**ANXA5 Annexin A5 in Bos taurus**

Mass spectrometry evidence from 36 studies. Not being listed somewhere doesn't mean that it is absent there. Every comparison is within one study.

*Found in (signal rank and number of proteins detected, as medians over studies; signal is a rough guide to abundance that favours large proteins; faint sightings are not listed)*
anterior pituitary; rank 59 of 3800 (1 study)
testis; rank 73 of 4400 (1 study)
myoblasts; rank 110 of 4800 (1 study)
granulosa cells; rank 160 of 4100 (1 study)
endometrial epithelial cells; rank 120 of 1700 (1 study)
4-6 cell embryo; rank 120 of 1600 (1 study)
arcuate nucleus; rank 200 of 4300 (1 study)
8-12 cell embryo; rank 130 of 1600 (1 study)
rumen epithelium; rank 180 of 3000 (1 study)
MDBK cells; rank 200 of 3100 (1 study)
MDBK cells (Bos taurus with Caprine alphaherpesvirus 1); rank 200 of 3100 (1 study)
kidney; rank 350 of 5200 (1 study)
cerebral cortex; rank 180 of 1200 (1 study)
milk (Bos mutus with Bos taurus); rank 110 of 410 (1 study)
blastocyst; rank 270 of 2200 (2 studies, 120 to 410)
milk somatic cells; rank 220 of 1500 (1 study)
milk; rank 120 of 400 (3 studies, 86 to 210)
embryo; rank 270 of 1700 (1 study)
sour cream (microbial community with Bos taurus); rank 150 of 400 (1 study)
skeletal muscle; rank 240 of 940 (1 study)
longissimus thoracis muscle; rank 210 of 600 (1 study)
cumulus cells; rank 400 of 2100 (1 study)
oocytes; rank 260 of 840 (1 study)
kefir (microbial community with Bos taurus); rank 190 of 390 (1 study)
blood serum; rank 220 of 400 (1 study)
corpus luteum; rank 520 of 1700 (1 study)
yogurt (microbial community with Bos taurus); rank 360 of 580 (1 study)
submandibular gland; rank 880 of 3100 (1 study)
cottage cheese (microbial community with Bos taurus); rank 470 of 700 (1 study)
sperm; rank 1100 of 2500 (1 study)

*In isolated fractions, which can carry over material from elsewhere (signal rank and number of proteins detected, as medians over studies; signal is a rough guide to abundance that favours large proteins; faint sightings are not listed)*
uterine fluid, extracellular vesicles; rank 74 of 2100 (1 study)
blood serum, filter-retained particles; rank 55 of 1100 (1 study)
ovarian cortex, decellularized extracellular matrix; rank 74 of 1900 (1 study)
ovarian medulla, decellularized extracellular matrix; rank 84 of 2200 (1 study)
endometrium, decellularized extracellular matrix; rank 96 of 1900 (1 study)
milk, extracellular vesicles; rank 50 of 500 (2 studies, 34 to 65)
oviduct, decellularized extracellular matrix; rank 130 of 2500 (1 study)
bone, guanidine HCl extract; rank 75 of 620 (1 study)
rod outer segments, membranes; rank 180 of 2900 (1 study)
bone, hydroxylamine extract of residue; rank 58 of 290 (1 study)
infant formula, extracellular vesicles; rank 75 of 480 (1 study)
fetal bovine serum, small extracellular vesicles; rank 210 of 800 (1 study)
lens cortex, soluble fraction; rank 200 of 710 (1 study)
heart, mitochondria; rank 610 of 3500 (1 study)
seminal plasma, extracellular vesicles; rank 510 of 1800 (1 study)

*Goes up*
estrous cycle day >18 vs day 13-17 (regression), in corpus luteum of German Fleckvieh dairy cows: 2.3x (n=8)
conventional differentiation medium vs undifferentiated myoblasts in myoblast medium, in primary bovine myoblast lines derived from skeletal muscle and expanded in culture: 2.3x (n=2)

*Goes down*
heat inactivation after EV depletion vs no heat inactivation, in small extracellular vesicles isolated by ultracentrifugation from foetal bovine serum: 5.7x (n=3)
heat inactivation after EV depletion vs heat inactivation before EV depletion, in small extracellular vesicles isolated by ultracentrifugation from foetal bovine serum: 13x (n=3)

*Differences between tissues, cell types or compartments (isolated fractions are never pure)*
outer cortex region 1 vs outer cortex region 2, in insoluble fraction of lens cortex fiber cells from bovine lenses: 2.9x higher (n=4)